# Homo sapiens ATP5PB – ATP synthase peripheral stalk subunit b, mitochondrial (entries 1 to 287 of 1150)

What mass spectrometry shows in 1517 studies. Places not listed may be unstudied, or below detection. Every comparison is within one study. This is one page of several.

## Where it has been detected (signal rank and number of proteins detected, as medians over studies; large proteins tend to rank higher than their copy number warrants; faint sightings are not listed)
soleus muscle  #63 of 4700 (2 studies, 56 to 70)
left atrium  #70 of 5300 (1 study)
patient-derived tumoroids  #81 of 6600 (1 study)
left ventricle  #79 of 5000 (5 studies, 66 to 230)
interventricular septum  #83 of 5400 (1 study)
induced hepatocytes  #87 of 5900 (1 study)
hippocampal graft (Homo sapiens with Mus musculus)  #110 of 7600 (1 study)
CD4+ CAR-T cells  #92 of 5100 (1 study)
NCI-H660 cells  #130 of 9500 (1 study)
myocardium  #77 of 2800 (1 study)
right atrium  #130 of 5200 (2 studies, 100 to 150)
NUGC-4 cells  #90 of 2300 (1 study)
right ventricle myocardium  #97 of 2600 (1 study)
heart left ventricle  #110 of 3100 (5 studies, 87 to 150)
anterior lens capsule  #160 of 5500 (1 study)
left ventricle myocardium  #110 of 2700 (3 studies, 55 to 360)
brainstem  #140 of 4000 (1 study)
occipital artery  #150 of 4200 (1 study)
hepatocyte-like cells  #140 of 3300 (1 study)
DKFZ-BT66 cells  #180 of 5700 (1 study)
MEG-01 cells  #210 of 7300 (2 studies, 85 to 330)
temporal cortex  #170 of 4800 (2 studies)
gingival epithelial cells  #85 of 1100 (1 study)
iPSC-derived cardiomyocytes  #170 of 4600 (8 studies, middle half 110 to 830)
cardiac organoids  #180 of 5200 (2 studies, 180 to 190)
OMM2.5 cells  #160 of 3400 (1 study)
prefrontal cortex  #200 of 5000 (2 studies, 120 to 280)
heart  #140 of 2400 (6 studies, 66 to 160)
right atrial appendage  #180 of 3900 (1 study)
hepatic progenitor cells  #170 of 3400 (1 study)
differentiated neural progenitor cells  #230 of 5900 (1 study)
type 1 skeletal muscle fibers  #130 of 1900 (1 study)
MKN45 cells  #150 of 2400 (1 study)
C3A cells  #180 of 3400 (1 study)
hepatocyte spheroids  #180 of 3200 (3 studies, 120 to 220)
kidney cortex  #220 of 4600 (2 studies, 180 to 250)
KM12C cells  #260 of 6800 (1 study)
skeletal muscle fibers  #150 of 2200 (7 studies, 93 to 370)
bile duct  #220 of 4600 (1 study)
induced neurons  #250 of 5900 (5 studies, 200 to 740)
cerebral cortex  #240 of 5500 (5 studies, 120 to 2400)
muscle-tendon tissue  #180 of 3000 (1 study)
synovial membrane  #280 of 7000 (1 study)
brain parenchyma  #80 of 570 (1 study)
QH cells  #200 of 3500 (1 study)
KM12SM cells  #280 of 6700 (1 study)
macrophages  #210 of 3600 (2 studies, 110 to 300)
colon goblet cells  #280 of 6800 (1 study)
temporal artery  #220 of 4200 (1 study)
limbal epithelial stem cells  #220 of 4100 (1 study)
prostate tumor orthograft (Homo sapiens with Mus musculus)  #190 of 3000 (1 study)
proximal tubular epithelial cells  #280 of 6400 (1 study)
glioma stem cells  #290 of 7000 (3 studies, 130 to 340)
RH36 cells  #230 of 4300 (1 study)
left atrial appendage  #160 of 2200 (1 study)
type 2 skeletal muscle fibers  #160 of 1900 (1 study)
cardiac microtissue  #200 of 3300 (1 study)
jejunal enterocytes  #290 of 6200 (1 study)
retinal pigment epithelium  #310 of 7100 (1 study)
brain  #240 of 4300 (6 studies, 51 to 1300)
Purkinje cells  #220 of 3400 (1 study)
cerebellum  #230 of 3700 (5 studies, 80 to 750)
BxPC-3 cells  #220 of 3300 (3 studies, 220 to 780)
renal proximal tubular epithelial cells  #330 of 7500 (1 study)
N/TERT-1 keratinocytes  #320 of 6900 (1 study)
Kasumi-1 cells  #280 of 5200 (2 studies, 260 to 310)
MUTZ-3 cells  #260 of 4200 (1 study)
patient-derived glioblastoma cells  #260 of 4100 (1 study)
HMy2.C1R cells  #350 of 7700 (1 study)
iPSC-derived cardiac cells  #340 of 6800 (1 study)
renal proximal tubular epithelial cells (Homo sapiens with BK polyomavirus)  #360 of 7500 (1 study)
primary hepatocytes  #290 of 4900 (3 studies, 280 to 330)
aortic smooth muscle cells  #300 of 5300 (1 study)
D283 Med cells  #410 of 9600 (1 study)
cerebellar cortex  #160 of 1500 (1 study)
parietal cortex  #260 of 3700 (1 study)
NBL-S cells  #270 of 3900 (1 study)
transplanted colon organoids  #300 of 4700 (1 study)
monocytes (Homo sapiens with Zika virus)  #240 of 2800 (1 study)
Flp-In T-REx 293 cells  #400 of 8300 (1 study)
DKFZ-BT40 cells  #330 of 5600 (1 study)
occipital cortex  #280 of 3800 (1 study)
TT cells  #410 of 8100 (1 study)
THP-1 cells (Homo sapiens with Semliki Forest virus)  #320 of 4900 (1 study)
skeletal muscle  #210 of 2100 (17 studies, middle half 160 to 250)
peripheral blood leukocytes  #290 of 4100 (1 study)
VCaP cells  #360 of 6300 (2 studies, 350 to 370)
medulloblastoma tumor  #410 of 8300 (1 study)
OCI-AML3 cells  #300 of 4300 (3 studies, 300 to 600)
CuFi-5 cells  #280 of 3700 (1 study)
OCI-AML5 cells  #350 of 5900 (1 study)
ileum  #280 of 3500 (1 study)
RD cells  #410 of 7700 (2 studies, 340 to 490)
NCI-H23 cells  #350 of 5400 (2 studies, 210 to 480)
ML-2 cells  #360 of 5800 (1 study)
cultured adipocytes  #360 of 6000 (1 study)
hepatocytes  #280 of 3500 (7 studies, 220 to 420)
BT12 cells  #230 of 2400 (1 study)
dentate gyrus  #330 of 4900 (1 study)
iPSC-derived microglia  #330 of 4800 (4 studies, 180 to 1100)
22Rv1 cells  #350 of 5100 (9 studies, middle half 280 to 820)
HLE-B3 cells  #330 of 4600 (1 study)
vertebra bone marrow  #360 of 5400 (1 study)
urothelial cells (Homo sapiens with BK polyomavirus)  #420 of 7500 (1 study)
SK-MEL-2 cells  #400 of 6600 (1 study)
Merkel cell carcinoma xenograft tumor (Homo sapiens with Mus musculus)  #510 of 11000 (1 study)
liver spheroids  #300 of 3700 (2 studies, 240 to 360)
Ewing sarcoma cells  #420 of 7300 (1 study)
amniotic fluid cells  #260 of 2700 (1 study)
PSN1 cells  #470 of 8900 (1 study)
neurons  #380 of 5800 (1 study)
HepaRG cells  #240 of 2200 (3 studies, 200 to 280)
urothelial cells  #440 of 7500 (1 study)
MV4-11 cells  #400 of 6300 (6 studies, 180 to 480)
LGG275 astrocytoma cells  #370 of 5300 (1 study)
iPSC-derived dopaminergic neurons  #480 of 8800 (1 study)
iPSC-derived cardioids  #350 of 4600 (1 study)
mobilized peripheral blood CD34+ cells  #480 of 8300 (1 study)
perirhinal cortex  #370 of 4900 (1 study)
iPSC-derived neurons  #430 of 6800 (6 studies, 230 to 1400)
skull bone marrow  #350 of 4300 (1 study)
sensorimotor cortex  #300 of 3200 (1 study)
H460 cells  #370 of 4800 (2 studies, 320 to 410)
HSMM-C3 cells  #340 of 4100 (1 study)
proximal colon  #210 of 1600 (1 study)
substantia nigra  #300 of 3200 (4 studies, 290 to 350)
KM12L4a cells  #400 of 5600 (1 study)
K029A cells  #440 of 6600 (1 study)
adrenal gland  #430 of 6300 (3 studies, 84 to 1600)
BE(2)-C cells  #400 of 5400 (2 studies, 280 to 510)
colon  #350 of 4300 (9 studies, middle half 310 to 500)
iPSC-derived midbrain dopaminergic neurons  #440 of 6800 (2 studies, 280 to 610)
brain organoids (Homo sapiens with Oropouche virus)  #390 of 5200 (1 study)
H1299 cells  #470 of 7300 (3 studies, 440 to 2000)
LNCaP cells  #390 of 5000 (8 studies, middle half 290 to 670)
SD-1 cells  #420 of 5700 (1 study)
SIG-M5 cells  #420 of 5800 (1 study)
adipose tissue mast cells  #300 of 3000 (1 study)
double-positive cells  #420 of 5800 (1 study)
bone marrow  #350 of 3800 (2 studies, 130 to 560)
leukemic stem/progenitor cells  #490 of 7800 (1 study)
mature monocyte-derived dendritic cells  #340 of 3800 (1 study)
pelvis bone marrow  #420 of 5500 (1 study)
ME-1 cells  #430 of 5800 (1 study)
AML cells  #430 of 5800 (4 studies, 370 to 1200)
olfactory bulb  #310 of 3000 (2 studies, 270 to 360)
LS180 cells  #600 of 11000 (1 study)
mesangial cells  #470 of 6800 (1 study)
pelvis  #420 of 5400 (1 study)
SK-MEL-147 cells  #510 of 8000 (1 study)
acute myeloid leukemia cells  #380 of 4300 (1 study)
ascending colon  #270 of 2300 (1 study)
Hs 578T cells  #440 of 5800 (1 study)
terminal ileum  #220 of 1500 (1 study)
TEX cells  #470 of 6800 (1 study)
kidney tubular epithelial cells  #550 of 9200 (1 study)
dermal lymphatic endothelial cells  #390 of 4600 (1 study)
jejunal mucosa  #460 of 6400 (1 study)
adipocytes  #360 of 3700 (2 studies, 220 to 480)
HEL92.1.7 cells  #440 of 5800 (1 study)
IMR-90 cells  #500 of 7500 (1 study)
ovarian tumor  #500 of 7300 (3 studies, 420 to 730)
HFE145 cells  #290 of 2400 (1 study)
VM-Cub-1 cells  #290 of 2400 (1 study)
OV231 cells  #500 of 7200 (1 study)
A549-ACE2 cells (Homo sapiens with Severe acute respiratory syndrome-related coronavirus)  #450 of 5700 (1 study)
Huh7 cells (Homo sapiens with MERS coronavirus)  #490 of 6900 (1 study)
T-REx-293 cells  #500 of 7100 (2 studies, 280 to 730)
U-87 MG cells  #430 of 5200 (4 studies, 220 to 1100)
stem cell-derived cardiomyocyte aggregates  #380 of 4000 (1 study)
cultured cancer cells  #550 of 8300 (1 study)
HEK293 Flp-In cells  #550 of 8400 (1 study)
glioblastoma stem cells  #330 of 2900 (2 studies, 110 to 540)
intestinal organoid monolayers (Homo sapiens with microbial community)  #480 of 6300 (1 study)
ERα-CALUX cells  #420 of 4700 (1 study)
entorhinal cortex  #420 of 4800 (1 study)
T24 cells  #460 of 5700 (3 studies, 400 to 1000)
exocrine pancreas  #460 of 5800 (2 studies, 320 to 610)
distal colon  #240 of 1600 (1 study)
temporal lobe  #380 of 3800 (1 study)
appendix  #280 of 2000 (1 study)
skin mast cells  #330 of 2900 (1 study)
SU-DIPGXIII cells  #310 of 2600 (1 study)
H1944 cells  #320 of 2700 (1 study)
liver  #420 of 4700 (20 studies, middle half 260 to 530)
colorectal cancer organoids  #490 of 6200 (3 studies, 360 to 1000)
middle temporal gyrus  #350 of 3200 (1 study)
RPMI-8226 cells  #430 of 4900 (3 studies, 260 to 760)
kidney  #320 of 2700 (10 studies, middle half 180 to 540)
prostate cancer organoids  #520 of 7100 (1 study)
retina  #400 of 4100 (2 studies, 240 to 560)
microglia  #540 of 7200 (1 study)
mammary xenograft tumor (Homo sapiens with Mus musculus)  #570 of 8100 (1 study)
gastric cancer cell lines  #550 of 7500 (1 study)
colon organoids  #470 of 5400 (2 studies, 360 to 570)
NCI-H2030 cells  #480 of 5600 (2 studies, 330 to 620)
nasal epithelium ALI culture (Homo sapiens with Severe acute respiratory syndrome coronavirus 2)  #420 of 4300 (1 study)
OVCAR-3 cells  #550 of 7300 (3 studies, 500 to 740)
monocyte-derived mature dendritic cells  #400 of 3900 (1 study)
platelets  #380 of 3500 (5 studies, 230 to 1200)
skin tumor  #380 of 3500 (2 studies, 310 to 450)
nasal epithelium ALI culture  #420 of 4300 (1 study)
amygdala  #270 of 1700 (1 study)
valve interstitial cells  #560 of 7600 (1 study)
frontal lobe  #350 of 3000 (1 study)
HPNE cells  #450 of 4900 (1 study)
LX-2 cells  #550 of 7300 (2 studies, 230 to 880)
peripheral blood AML blasts  #480 of 5500 (1 study)
BLM cells  #570 of 7700 (1 study)
CD8+ CAR-T cells  #520 of 6400 (1 study)
ChiPS4 cells  #400 of 3900 (1 study)
Mono-Mac-6 cells  #500 of 6000 (1 study)
medulloblastoma  #570 of 7700 (2 studies, 390 to 750)
mature monocyte-derived dendritic cells (Homo sapiens with human herpesvirus 2)  #400 of 3800 (1 study)
HEK293T cells (Homo sapiens with Severe acute respiratory syndrome coronavirus 2)  #480 of 5200 (1 study)
2-cell embryo  #510 of 6100 (1 study)
SK-MEL-28 cells  #550 of 7000 (2 studies, 350 to 750)
OCI-AML2 cells  #480 of 5200 (2 studies, 440 to 520)
liver metastasis  #560 of 7000 (1 study)
colon submucosa/wall  #360 of 3000 (1 study)
kidney tubules  #470 of 5000 (1 study)
CD34+ bone marrow cells  #430 of 4100 (1 study)
CD4+ T cells  #480 of 5200 (4 studies, 350 to 1000)
mature monocyte-derived dendritic cells (Homo sapiens with human herpesvirus 1)  #410 of 3800 (1 study)
telencephalic organoids  #520 of 5900 (1 study)
monocyte-derived mature dendritic cells (Homo sapiens with Human alphaherpesvirus 1)  #420 of 3900 (1 study)
peripheral blood leukemia cells  #510 of 5600 (3 studies, 390 to 590)
A549 cells (Homo sapiens with Influenza A virus)  #570 of 7100 (4 studies, 490 to 760)
fibroblasts (Homo sapiens with Human betaherpesvirus 5)  #560 of 6900 (1 study)
293T cells (Homo sapiens with Severe acute respiratory syndrome coronavirus 2)  #590 of 7600 (1 study)
HEL cells  #510 of 5500 (1 study)
MelJuSo cells  #490 of 5000 (2 studies, 420 to 550)
UPMM3 cells  #390 of 3200 (1 study)
hepatic stellate cells  #550 of 6400 (1 study)
BT40 cells  #470 of 4600 (1 study)
MDA-MB-415 cells  #440 of 4000 (1 study)
craniopharyngioma  #420 of 3600 (1 study)
granulosa cells  #440 of 4000 (4 studies, 230 to 1300)
HFF-1 cells (Homo sapiens with Human betaherpesvirus 5)  #490 of 5100 (1 study)
Calu-3 cells  #600 of 7400 (2 studies, 520 to 680)
HFF-1 cells  #480 of 4700 (4 studies, 290 to 750)
OVSAHO cells  #490 of 5000 (1 study)
bladder cancer cell lines  #490 of 4900 (1 study)
THP-1 macrophages  #480 of 4800 (9 studies, middle half 440 to 590)
A549-ACE2 cells  #530 of 5700 (3 studies, 500 to 620)
paraganglioma  #420 of 3500 (1 study)
NB1 cells  #650 of 8300 (2 studies, 490 to 810)
colon mucosa  #440 of 3700 (4 studies, 300 to 470)
SK-HEP-1 cells  #430 of 3600 (1 study)
pericytes  #570 of 6500 (1 study)
diffuse intrinsic pontine glioma cells  #360 of 2600 (1 study)
HepG2 cells  #550 of 6000 (20 studies, middle half 350 to 760)
cortical organoids  #500 of 4900 (4 studies, 390 to 560)
induced pluripotent stem cells  #600 of 7000 (20 studies, middle half 450 to 750)
SK-MEL-239 cells  #490 of 4700 (1 study)
EOL-1 cells  #550 of 5900 (1 study)
MCF10A cells  #420 of 3400 (11 studies, middle half 260 to 650)
LPS141 cells  #590 of 6600 (1 study)
UPMD2 cells  #410 of 3200 (1 study)
urothelial tumor cells  #440 of 3700 (1 study)
PLB-985 cells  #560 of 5900 (1 study)
liver sinusoidal endothelial cells  #600 of 6800 (1 study)
HT-29 cells  #610 of 7100 (6 studies, 420 to 1800)
enteroids  #580 of 6300 (1 study)
SKOV3-IP1 cells  #580 of 6300 (1 study)
iPSC-derived myoblasts  #550 of 5700 (1 study)
HD-MB03 cells  #480 of 4300 (2 studies, 390 to 580)
LS1034 cells  #650 of 7900 (1 study)
MOLM-13 cells  #510 of 4800 (4 studies, 450 to 890)
IMR-32 cells  #410 of 3200 (1 study)
CD34+ hematopoietic stem/progenitor cells  #620 of 7000 (1 study)
rectal cancer  #470 of 4000 (1 study)
germinal vesicle oocytes  #580 of 6000 (1 study)
Jurkat cells  #590 of 6200 (17 studies, middle half 400 to 680)
Ewing sarcoma xenograft tumors (Homo sapiens with Mus musculus)  #560 of 5600 (1 study)
iPSC-derived cardiomyocyte differentiation culture  #500 of 4400 (1 study)
UPMM2 cells  #410 of 3000 (1 study)
H441 cells  #660 of 7600 (3 studies, 390 to 810)
skin-derived mast cells  #490 of 4100 (1 study)
Huh7 cells  #640 of 7000 (12 studies, middle half 440 to 840)
MM6 cells  #590 of 5900 (1 study)
H4 neuroglioma cells  #450 of 3500 (1 study)
premotor cortex  #470 of 3700 (1 study)
olfactory mucosa  #450 of 3300 (1 study)
placenta barrier model  #650 of 7000 (1 study)
memory T cells  #580 of 5500 (1 study)
dorsolateral prefrontal cortex  #410 of 2800 (1 study)